HGNC Symbol (SPTA1) in Bos taurus

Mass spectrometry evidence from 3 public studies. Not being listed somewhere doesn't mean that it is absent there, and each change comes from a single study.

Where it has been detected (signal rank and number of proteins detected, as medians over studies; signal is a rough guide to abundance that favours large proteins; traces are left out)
• peripheral blood lymphocytes  #220 of 1900 (1 study)
• testis  #2500 of 4400 (1 study)

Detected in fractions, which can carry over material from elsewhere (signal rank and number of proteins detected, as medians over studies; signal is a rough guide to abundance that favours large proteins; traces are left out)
• heart, mitochondria  #880 of 3500 (1 study)